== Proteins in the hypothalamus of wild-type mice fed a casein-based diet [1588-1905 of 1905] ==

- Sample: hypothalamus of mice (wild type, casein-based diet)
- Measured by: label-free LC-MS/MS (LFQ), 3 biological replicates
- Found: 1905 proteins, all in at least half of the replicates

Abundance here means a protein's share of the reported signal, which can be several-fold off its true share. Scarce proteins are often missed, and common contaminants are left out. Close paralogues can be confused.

Nedd4 (E3 ubiquitin-protein ligase NEDD4): 27 ppm; Nampt (Nicotinamide phosphoribosyltransferase): 27 ppm, detected in 2 of 3; Coro2b (Coronin-2B): 27 ppm, detected in 2 of 3; Mapk9 (Mitogen-activated protein kinase 9): 27 ppm; Pitpnm1 (Membrane-associated phosphatidylinositol transfer protein 1): 27 ppm; Ruvbl2 (RuvB-like 2): 27 ppm; Reep2 (Receptor expression-enhancing protein 2): 26 ppm; Nans (N-acetylneuraminate-9-phosphate synthase): 26 ppm; Rab3gap2 (Rab3 GTPase-activating protein non-catalytic subunit): 26 ppm; Nt5dc3 (5'-nucleotidase domain-containing protein 3): 26 ppm; Atl2 (Atlastin-2): 26 ppm; Grk2 (Beta-adrenergic receptor kinase 1): 26 ppm; Zwint (Outer kinetochore KNL1 complex subunit ZWINT): 26 ppm; Cbr4 (3-oxoacyl-[acyl-carrier-protein] reductase): 26 ppm; Ncan (Neurocan core protein): 26 ppm.
Ptms (Parathymosin): 26 ppm, detected in 2 of 3; Dazap1 (DAZ-associated protein 1): 26 ppm; Gucy1b1 (Guanylate cyclase soluble subunit beta-1): 26 ppm; Ctnna1 (Catenin alpha-1): 26 ppm; Dync1i2 (Cytoplasmic dynein 1 intermediate chain 2): 26 ppm, detected in 2 of 3; Nlgn2 (Neuroligin-2): 25 ppm, detected in 2 of 3; Cul5 (Cullin-5): 25 ppm; Myg1 (MYG1 exonuclease): 25 ppm; Scg3 (Secretogranin-3): 25 ppm, detected in 2 of 3; Nop58 (Nucleolar protein 58): 25 ppm; Pfdn2 (Prefoldin subunit 2): 25 ppm, detected in 2 of 3; Cnn3 (Calponin-3): 25 ppm; Eif3h (Eukaryotic translation initiation factor 3 subunit H): 25 ppm, detected in 2 of 3; Lgi3 (Leucine-rich repeat LGI family member 3): 25 ppm; Nisch (Nischarin): 25 ppm.
Arl6ip1 (ADP-ribosylation factor-like protein 6-interacting protein 1): 25 ppm, detected in 2 of 3; Slc20a2 (Sodium-dependent phosphate transporter 2): 25 ppm; Mcts1 (Malignant T-cell-amplified sequence 1): 25 ppm; Sdhd (Succinate dehydrogenase [ubiquinone] cytochrome b small subunit, mitochondrial): 25 ppm; Clint1 (Clathrin interactor 1): 25 ppm; Gnpda2 (Glucosamine-6-phosphate deaminase 2): 25 ppm, detected in 2 of 3; Atg3 (Ubiquitin-like-conjugating enzyme ATG3): 24 ppm; Ppm1h (Protein phosphatase 1H): 24 ppm; Sarnp (SAP domain-containing ribonucleoprotein): 24 ppm, detected in 2 of 3; Elp1 (Elongator complex protein 1): 24 ppm; Rab27b (Ras-related protein Rab-27B): 24 ppm; Dhx15 (ATP-dependent RNA helicase DHX15): 24 ppm; Uba2 (SUMO-activating enzyme subunit 2): 24 ppm; Impdh2 (Inosine-5'-monophosphate dehydrogenase 2): 24 ppm; Kpna1 (Importin subunit alpha-5): 24 ppm.
Xpnpep1 (Xaa-Pro aminopeptidase 1): 24 ppm; Tnpo2 (Transportin-2): 24 ppm; Sbf1 (Myotubularin-related protein 5): 24 ppm, detected in 2 of 3; Nol3 (Nucleolar protein 3): 24 ppm; Ogt (UDP-N-acetylglucosamine--peptide N-acetylglucosaminyltransferase 110 kDa subunit): 24 ppm, detected in 2 of 3; Scfd1 (Sec1 family domain-containing protein 1): 24 ppm; Ergic1 (Endoplasmic reticulum-Golgi intermediate compartment protein 1): 24 ppm, detected in 2 of 3; Dctn5 (Dynactin subunit 5): 23 ppm; Pdcd10 (Programmed cell death protein 10): 23 ppm, detected in 2 of 3; Rbbp4 (Histone-binding protein RBBP4): 23 ppm, detected in 2 of 3; Synj2bp (Synaptojanin-2-binding protein): 23 ppm; Psph (Phosphoserine phosphatase): 23 ppm, detected in 2 of 3; Snrpg (Small nuclear ribonucleoprotein G): 23 ppm, detected in 2 of 3; Asl (Argininosuccinate lyase): 23 ppm; Ptprs (Receptor-type tyrosine-protein phosphatase S): 23 ppm, detected in 2 of 3.
Snx2 (Sorting nexin-2): 23 ppm, detected in 2 of 3; Tiprl (TIP41-like protein): 23 ppm, detected in 2 of 3; Stk39 (STE20/SPS1-related proline-alanine-rich protein kinase): 23 ppm; Carhsp1 (Calcium-regulated heat stable protein 1): 23 ppm, detected in 2 of 3; Necab2 (N-terminal EF-hand calcium-binding protein 2): 23 ppm; Ppp1r12a (Protein phosphatase 1 regulatory subunit 12A): 23 ppm; Sdr39u1 (Epimerase family protein SDR39U1): 23 ppm; Vps45 (Vacuolar protein sorting-associated protein 45): 23 ppm; Cygb (Cytoglobin): 23 ppm; Ccny (Cyclin-Y): 23 ppm; Prkar1b (cAMP-dependent protein kinase type I-beta regulatory subunit): 23 ppm; Mars1 (Methionine--tRNA ligase, cytoplasmic): 23 ppm; Mapk8ip3 (C-Jun-amino-terminal kinase-interacting protein 3): 23 ppm, detected in 2 of 3; Nenf (Neudesin): 23 ppm; Cacnb1 (Voltage-dependent L-type calcium channel subunit beta-1): 23 ppm.
Hint3 (Adenosine 5'-monophosphoramidase HINT3): 23 ppm, detected in 2 of 3; Mlec (Malectin): 23 ppm; Pde1a (Dual specificity calcium/calmodulin-dependent 3',5'-cyclic nucleotide phosphodiesterase 1A): 23 ppm, detected in 2 of 3; Wasl (Actin nucleation-promoting factor WASL): 22 ppm; Mtx1 (Metaxin-1): 22 ppm, detected in 2 of 3; Hnrnpab (Heterogeneous nuclear ribonucleoprotein A/B): 22 ppm, detected in 2 of 3; Sms (Spermine synthase): 22 ppm; Mrrf (Ribosome-recycling factor, mitochondrial): 22 ppm, detected in 2 of 3; Chl1 (Neural cell adhesion molecule L1-like protein): 22 ppm, detected in 2 of 3; Tars1 (Threonine--tRNA ligase 1, cytoplasmic): 22 ppm; Fam98b (Protein FAM98B): 22 ppm; Fyn (Tyrosine-protein kinase Fyn): 22 ppm; Hnmt (Histamine N-methyltransferase): 22 ppm; Eea1 (Early endosome antigen 1): 22 ppm, detected in 2 of 3; Adrm1 (Proteasomal ubiquitin receptor ADRM1): 22 ppm.
Cep170 (Centrosomal protein of 170 kDa): 22 ppm, detected in 2 of 3; Elavl3 (ELAV-like protein 3): 22 ppm; Agpat3 (1-acyl-sn-glycerol-3-phosphate acyltransferase gamma): 21 ppm; Map1s (Microtubule-associated protein 1S): 21 ppm; Snph (Syntaphilin): 21 ppm, detected in 2 of 3; Abcd3 (ATP-binding cassette sub-family D member 3): 21 ppm; Rnf14 (E3 ubiquitin-protein ligase RNF14): 21 ppm, detected in 2 of 3; Arcn1 (Coatomer subunit delta): 21 ppm; Bola2 (BolA-like protein 2): 21 ppm; Cit (Citron Rho-interacting kinase): 21 ppm; Mtor (Serine/threonine-protein kinase mTOR): 21 ppm; Llgl1 (Lethal(2) giant larvae protein homolog 1): 21 ppm; Gorasp2 (Golgi reassembly-stacking protein 2): 21 ppm, detected in 2 of 3; Ap3s1 (AP-3 complex subunit sigma-1): 21 ppm; Sar1b (Small COPII coat GTPase SAR1B): 21 ppm.
Armc10 (Armadillo repeat-containing protein 10): 21 ppm, detected in 2 of 3; Ccar2 (Cell cycle and apoptosis regulator protein 2): 21 ppm, detected in 2 of 3; Gnpda1 (Glucosamine-6-phosphate deaminase 1): 21 ppm, detected in 2 of 3; Pef1 (Peflin): 21 ppm; Cmtm5 (CKLF-like MARVEL transmembrane domain-containing protein 5): 21 ppm; Apba1 (Amyloid-beta A4 precursor protein-binding family A member 1): 21 ppm, detected in 2 of 3; Stk24 (Serine/threonine-protein kinase 24): 21 ppm; Iscu (Iron-sulfur cluster assembly enzyme ISCU): 21 ppm, detected in 2 of 3; Nop56 (Nucleolar protein 56): 20 ppm, detected in 2 of 3; Eci2 (Enoyl-CoA delta isomerase 2): 20 ppm, detected in 2 of 3; Nectin1 (Nectin-1): 20 ppm; Acyp2 (Acylphosphatase-2): 20 ppm, detected in 2 of 3; Gabrg2 (Gamma-aminobutyric acid receptor subunit gamma-2): 20 ppm; Mpp1 (55 kDa erythrocyte membrane protein): 20 ppm; Dbt (Lipoamide acyltransferase component of branched-chain alpha-keto acid dehydrogenase complex, mitochondrial): 20 ppm.
Tmed2 (Transmembrane emp24 domain-containing protein 2): 20 ppm, detected in 2 of 3; Crabp1 (Cellular retinoic acid-binding protein 1): 20 ppm; Upf1 (Regulator of nonsense transcripts 1): 20 ppm; Gmpr (GMP reductase 1): 20 ppm; Kpna4 (Importin subunit alpha-3): 20 ppm, detected in 2 of 3; Comt (Catechol O-methyltransferase): 20 ppm, detected in 2 of 3; Rab4b (Ras-related protein Rab-4B): 19 ppm, detected in 2 of 3; Fam169a (Soluble lamin-associated protein of 75 kDa): 19 ppm, detected in 2 of 3; Fbl (rRNA 2'-O-methyltransferase fibrillarin): 19 ppm; Tmx1 (Thioredoxin-related transmembrane protein 1): 19 ppm; Sec14l2 (SEC14-like protein 2): 19 ppm; Prune2 (Protein prune homolog 2): 19 ppm; Ube2k (Ubiquitin-conjugating enzyme E2 K): 19 ppm, detected in 2 of 3; Ociad1 (OCIA domain-containing protein 1): 19 ppm, detected in 2 of 3; As3mt (Arsenite methyltransferase): 19 ppm.
Fahd1 (Oxaloacetate tautomerase FAHD1, mitochondrial): 19 ppm, detected in 2 of 3; Acss1 (Acetyl-coenzyme A synthetase 2-like, mitochondrial): 19 ppm, detected in 2 of 3; Myo1d (Unconventional myosin-Id): 19 ppm, detected in 2 of 3; Slc30a9 (Proton-coupled zinc antiporter SLC30A9, mitochondrial): 19 ppm; Mmut (Methylmalonyl-CoA mutase, mitochondrial): 19 ppm; Ptges2 (Prostaglandin E synthase 2): 19 ppm; Rab11fip5 (Rab11 family-interacting protein 5): 19 ppm; Rangap1 (Ran GTPase-activating protein 1): 19 ppm; Cmtm4 (CKLF-like MARVEL transmembrane domain-containing protein 4): 18 ppm; Slc25a46 (Mitochondrial outer membrane protein SLC25A46): 18 ppm, detected in 2 of 3; Surf4 (Surfeit locus protein 4): 18 ppm; Plppr3 (Phospholipid phosphatase-related protein type 3): 18 ppm, detected in 2 of 3; Elp2 (Elongator complex protein 2): 18 ppm; Plxnb1 (Plexin-B1): 18 ppm, detected in 2 of 3; Me3 (NADP-dependent malic enzyme, mitochondrial): 18 ppm.
Cryzl2 (Quinone oxidoreductase-like protein 2): 18 ppm, detected in 2 of 3; Spcs2 (Signal peptidase complex subunit 2): 18 ppm, detected in 2 of 3; Lrrc57 (Leucine-rich repeat-containing protein 57): 18 ppm, detected in 2 of 3; Gal (Galanin peptides): 18 ppm, detected in 2 of 3; Dync1li2 (Cytoplasmic dynein 1 light intermediate chain 2): 18 ppm, detected in 2 of 3; Dynlt3 (Dynein light chain Tctex-type 3): 18 ppm, detected in 2 of 3; Mydgf (Myeloid-derived growth factor): 18 ppm, detected in 2 of 3; Api5 (Apoptosis inhibitor 5): 18 ppm, detected in 2 of 3; Myh14 (Myosin-14): 18 ppm, detected in 2 of 3; Ufc1 (Ubiquitin-fold modifier-conjugating enzyme 1): 18 ppm; Ptrh2 (Peptidyl-tRNA hydrolase 2, mitochondrial): 18 ppm; Slc27a4 (Long-chain fatty acid transport protein 4): 18 ppm; Hnrnpll (Heterogeneous nuclear ribonucleoprotein L-like): 18 ppm, detected in 2 of 3; Abhd14b (Putative protein-lysine deacylase ABHD14B): 18 ppm, detected in 2 of 3; Cul4b (Cullin-4B): 17 ppm.
Lrrc59 (Leucine-rich repeat-containing protein 59): 17 ppm, detected in 2 of 3; Eipr1 (EARP and GARP complex-interacting protein 1): 17 ppm; Cryzl1 (Quinone oxidoreductase-like protein 1): 17 ppm, detected in 2 of 3; Lamtor1 (Ragulator complex protein LAMTOR1): 17 ppm, detected in 2 of 3; Hspg2 (Basement membrane-specific heparan sulfate proteoglycan core protein): 17 ppm; Ube3a (Ubiquitin-protein ligase E3A): 17 ppm, detected in 2 of 3; Dclk2 (Serine/threonine-protein kinase DCLK2): 17 ppm; Scarb2 (Lysosome membrane protein 2): 17 ppm, detected in 2 of 3; Gclc (Glutamate--cysteine ligase catalytic subunit): 17 ppm; Gga1 (ADP-ribosylation factor-binding protein GGA1): 17 ppm, detected in 2 of 3; Fech (Ferrochelatase, mitochondrial): 17 ppm, detected in 2 of 3; Xpo7 (Exportin-7): 17 ppm, detected in 2 of 3; Itgb1 (Integrin beta-1): 17 ppm; Abhd16a (Phosphatidylserine lipase ABHD16A): 17 ppm, detected in 2 of 3; Clvs1 (Clavesin-1): 17 ppm.
Acsl3 (Fatty acid CoA ligase Acsl3): 17 ppm, detected in 2 of 3; Dad1 (Dolichyl-diphosphooligosaccharide--protein glycosyltransferase subunit DAD1): 17 ppm; Ccdc6 (Coiled-coil domain-containing protein 6): 17 ppm, detected in 2 of 3; Mapk10/Mapk8 (Mitogen-activated protein kinase 10): 17 ppm; Ranbp3 (Ran-binding protein 3): 16 ppm, detected in 2 of 3; C2cd2l (Phospholipid transfer protein C2CD2L): 16 ppm; Ubxn6 (UBX domain-containing protein 6): 16 ppm, detected in 2 of 3; Nln (Neurolysin, mitochondrial): 16 ppm; Rab39b (Ras-related protein Rab-39B): 16 ppm, detected in 2 of 3; Abce1 (ATP-binding cassette sub-family E member 1): 16 ppm, detected in 2 of 3; Lztfl1 (Leucine zipper transcription factor-like protein 1): 16 ppm, detected in 2 of 3; Cd59a (CD59A glycoprotein): 16 ppm, detected in 2 of 3; Ewsr1 (RNA-binding protein EWS): 16 ppm, detected in 2 of 3; Gpx3 (Glutathione peroxidase 3): 16 ppm; Cdk18 (Cyclin-dependent kinase 18): 16 ppm.
Ggact (Gamma-glutamylaminecyclotransferase): 16 ppm; Ciapin1 (Anamorsin): 16 ppm, detected in 2 of 3; Akr1b7 (Aldo-keto reductase family 1 member B7): 16 ppm, detected in 2 of 3; Cat (Catalase): 16 ppm, detected in 2 of 3; Igsf1 (Immunoglobulin superfamily member 1): 16 ppm; Col4a2 (Collagen alpha-2(IV) chain): 16 ppm, detected in 2 of 3; Svop (Synaptic vesicle 2-related protein): 16 ppm, detected in 2 of 3; Slc4a10 (Sodium-driven chloride bicarbonate exchanger): 16 ppm, detected in 2 of 3; Sae1 (SUMO-activating enzyme subunit 1): 16 ppm, detected in 2 of 3; Mpdu1 (Mannose-P-dolichol utilization defect 1 protein): 15 ppm; Dnaja3 (DnaJ homolog subfamily A member 3, mitochondrial): 15 ppm; Myh11 (Myosin-11): 15 ppm, detected in 2 of 3; Osbpl1a (Oxysterol-binding protein-related protein 1): 15 ppm, detected in 2 of 3; Dcun1d1 (DCN1-like protein 1): 15 ppm, detected in 2 of 3; Tcea1 (Transcription elongation factor A protein 1): 15 ppm, detected in 2 of 3.
Numbl (Numb-like protein): 15 ppm, detected in 2 of 3; Gcdh (Glutaryl-CoA dehydrogenase, mitochondrial): 15 ppm, detected in 2 of 3; Mat2b (Methionine adenosyltransferase 2 subunit beta): 15 ppm, detected in 2 of 3; Rraga/Rragb (Ras-related GTP-binding protein A): 15 ppm; Mdp1 (Magnesium-dependent phosphatase 1): 15 ppm, detected in 2 of 3; Pnck (Calcium/calmodulin-dependent protein kinase type 1B): 15 ppm, detected in 2 of 3; Nt5c2 (Cytosolic purine 5'-nucleotidase): 15 ppm, detected in 2 of 3; Psme2 (Proteasome activator complex subunit 2): 15 ppm, detected in 2 of 3; Cbx5 (Chromobox protein homolog 5): 15 ppm, detected in 2 of 3; Csnk1d (Casein kinase I isoform delta): 15 ppm, detected in 2 of 3; Sez6l2 (Seizure 6-like protein 2): 15 ppm, detected in 2 of 3; Rabgap1 (Rab GTPase-activating protein 1): 15 ppm, detected in 2 of 3; Abhd11 (sn-1-specific diacylglycerol lipase ABHD11): 15 ppm, detected in 2 of 3; Rapgef4 (Rap guanine nucleotide exchange factor 4): 15 ppm, detected in 2 of 3; Apex1 (DNA repair nuclease/redox regulator APEX1): 15 ppm, detected in 2 of 3.
Them4 (Acyl-coenzyme A thioesterase THEM4): 15 ppm, detected in 2 of 3; Ephx1 (Epoxide hydrolase 1): 14 ppm, detected in 2 of 3; Epn2 (Epsin-2): 14 ppm, detected in 2 of 3; Coa3 (Cytochrome c oxidase assembly factor 3 homolog, mitochondrial): 14 ppm, detected in 2 of 3; Agpat1 (1-acyl-sn-glycerol-3-phosphate acyltransferase alpha): 14 ppm, detected in 2 of 3; Vwa5a (von Willebrand factor A domain-containing protein 5A): 14 ppm, detected in 2 of 3; U2af2 (Splicing factor U2AF 65 kDa subunit): 14 ppm, detected in 2 of 3; Pdk3 ([Pyruvate dehydrogenase (acetyl-transferring)] kinase isozyme 3, mitochondrial): 14 ppm, detected in 2 of 3; Lamc1 (Laminin subunit gamma-1): 14 ppm, detected in 2 of 3; Osbp (Oxysterol-binding protein 1): 14 ppm, detected in 2 of 3; Wdr13 (WD repeat-containing protein 13): 14 ppm, detected in 2 of 3; Syt5 (Synaptotagmin-5): 14 ppm, detected in 2 of 3; Bag5 (BAG family molecular chaperone regulator 5): 14 ppm, detected in 2 of 3; Ipo4 (Importin-4): 14 ppm; Tagln2 (Transgelin-2): 14 ppm, detected in 2 of 3.
Srgap3 (SLIT-ROBO Rho GTPase-activating protein 3): 14 ppm, detected in 2 of 3; Prkca (Protein kinase C alpha type): 14 ppm, detected in 2 of 3; Iars1 (Isoleucine--tRNA ligase, cytoplasmic): 14 ppm; Dmac2l (ATP synthase subunit s, mitochondrial): 13 ppm; Tbc1d10b (TBC1 domain family member 10B): 13 ppm, detected in 2 of 3; Rab12 (Ras-related protein Rab-12): 13 ppm, detected in 2 of 3; Tmem11 (Transmembrane protein 11, mitochondrial): 13 ppm, detected in 2 of 3; Tmed4 (Transmembrane emp24 domain-containing protein 4): 13 ppm, detected in 2 of 3; Drg2 (Developmentally-regulated GTP-binding protein 2): 13 ppm; Cdc42bpb (Serine/threonine-protein kinase MRCK beta): 13 ppm, detected in 2 of 3; Mblac2 (Acyl-coenzyme A thioesterase MBLAC2): 13 ppm, detected in 2 of 3; Fermt2 (Fermitin family homolog 2): 13 ppm, detected in 2 of 3; Grm3 (Metabotropic glutamate receptor 3): 13 ppm, detected in 2 of 3; Rras2 (Ras-related protein R-Ras2): 13 ppm, detected in 2 of 3; Copg1 (Coatomer subunit gamma-1): 13 ppm, detected in 2 of 3.
Iqsec3 (IQ motif and SEC7 domain-containing protein 3): 13 ppm; Ndel1/Nde1 (Nuclear distribution protein nudE-like 1): 13 ppm, detected in 2 of 3; Snx6 (Sorting nexin-6): 13 ppm, detected in 2 of 3; Pcsk2 (Neuroendocrine convertase 2): 13 ppm, detected in 2 of 3; Ak2 (Adenylate kinase 2, mitochondrial): 13 ppm, detected in 2 of 3; Isca2 (Iron-sulfur cluster assembly 2 homolog, mitochondrial): 13 ppm, detected in 2 of 3; Nptx1 (Neuronal pentraxin-1): 12 ppm, detected in 2 of 3; Adgrg1 (Adhesion G-protein coupled receptor G1): 12 ppm; Ide (Insulin-degrading enzyme): 12 ppm, detected in 2 of 3; Gstt3 (Glutathione S-transferase theta-3): 12 ppm, detected in 2 of 3; Neo1 (Neogenin): 12 ppm; Prkra (Interferon-inducible double-stranded RNA-dependent protein kinase activator A): 12 ppm, detected in 2 of 3; Btbd17 (BTB/POZ domain-containing protein 17): 12 ppm, detected in 2 of 3; Mras (Ras-related protein M-Ras): 12 ppm, detected in 2 of 3; Adcyap1 (Pituitary adenylate cyclase-activating polypeptide): 12 ppm, detected in 2 of 3.
Rabl6 (Rab-like protein 6): 12 ppm, detected in 2 of 3; Vwa8 (von Willebrand factor A domain-containing protein 8): 12 ppm, detected in 2 of 3; Gfra2 (GDNF family receptor alpha-2): 12 ppm, detected in 2 of 3; Snx30 (Sorting nexin-30): 12 ppm, detected in 2 of 3; Pitpnc1 (Cytoplasmic phosphatidylinositol transfer protein 1): 12 ppm, detected in 2 of 3; Eftud2 (116 kDa U5 small nuclear ribonucleoprotein component): 12 ppm, detected in 2 of 3; Homer1 (Homer protein homolog 1): 12 ppm, detected in 2 of 3; Adgrl3 (Adhesion G protein-coupled receptor L3): 12 ppm, detected in 2 of 3; Pomgnt2 (Protein O-linked-mannose beta-1,4-N-acetylglucosaminyltransferase 2): 12 ppm, detected in 2 of 3; Dnajb4 (DnaJ homolog subfamily B member 4): 11 ppm, detected in 2 of 3; Gss (Glutathione synthetase): 11 ppm, detected in 2 of 3; Setd7 (Histone-lysine N-methyltransferase SETD7): 11 ppm, detected in 2 of 3; Slc30a1 (Proton-coupled zinc antiporter SLC30A1): 11 ppm, detected in 2 of 3; Cpeb2/Cpeb3/Cpeb4 (Cytoplasmic polyadenylation element-binding protein 2): 11 ppm, detected in 2 of 3; Gyg1 (Glycogenin-1): 11 ppm, detected in 2 of 3.
Strn (Striatin): 11 ppm, detected in 2 of 3; Osbpl2 (Oxysterol-binding protein-related protein 2): 11 ppm, detected in 2 of 3; Lamp2 (Lysosome-associated membrane glycoprotein 2): 11 ppm, detected in 2 of 3; Ift22 (Intraflagellar transport protein 22 homolog): 11 ppm, detected in 2 of 3; Synpr (Synaptoporin): 11 ppm, detected in 2 of 3; Tm9sf3 (Transmembrane 9 superfamily member 3): 11 ppm; Uap1l1 (UDP-N-acetylhexosamine pyrophosphorylase-like protein 1): 10 ppm; Lman2 (Vesicular integral-membrane protein VIP36): 10 ppm, detected in 2 of 3; Hexb (Beta-hexosaminidase subunit beta): 10 ppm, detected in 2 of 3; RO60 (RNA-binding protein Ro60): 10 ppm, detected in 2 of 3; Vps13c (Intermembrane lipid transfer protein VPS13C): 10 ppm; Acaca (Acetyl-CoA carboxylase 1): 10 ppm, detected in 2 of 3; Ppp6c (Serine/threonine-protein phosphatase 6 catalytic subunit): 10 ppm, detected in 2 of 3; Stx16 (Syntaxin-16): 9.9 ppm, detected in 2 of 3; Elp3 (Elongator complex protein 3): 9.6 ppm, detected in 2 of 3.
Oscp1 (Protein OSCP1): 9.1 ppm, detected in 2 of 3; Pcyox1l (Prenylcysteine oxidase 1-like): 9 ppm, detected in 2 of 3; Agap1 (Arf-GAP with GTPase, ANK repeat and PH domain-containing protein 1): 8.9 ppm, detected in 2 of 3; Scai (Protein SCAI): 8.9 ppm, detected in 2 of 3; Gabarapl1/Gabarap (Gamma-aminobutyric acid receptor-associated protein-like 1): 8.8 ppm, detected in 2 of 3; Lsm3 (U6 snRNA-associated Sm-like protein LSm3): 8.7 ppm, detected in 2 of 3; Pnoc (Prepronociceptin): 8.7 ppm, detected in 2 of 3; Hdlbp (Vigilin): 8.6 ppm, detected in 2 of 3; Abracl (Costars family protein ABRACL): 8.6 ppm, detected in 2 of 3; Cpne2 (Copine-2): 8.3 ppm, detected in 2 of 3; Sardh (Sarcosine dehydrogenase, mitochondrial): 8.2 ppm, detected in 2 of 3; Lsm2 (U6 snRNA-associated Sm-like protein LSm2): 8.1 ppm, detected in 2 of 3; Usp46 (Ubiquitin carboxyl-terminal hydrolase 46): 7.1 ppm, detected in 2 of 3; Rragc (Ras-related GTP-binding protein C): 7.1 ppm, detected in 2 of 3; Ppp6r2 (Serine/threonine-protein phosphatase 6 regulatory subunit 2): 6.2 ppm, detected in 2 of 3.
Camsap3 (Calmodulin-regulated spectrin-associated protein 3): 5.8 ppm, detected in 2 of 3; Arl1 (ADP-ribosylation factor-like protein 1): 5.7 ppm, detected in 2 of 3; S1pr1 (Sphingosine 1-phosphate receptor 1): 5 ppm, detected in 2 of 3.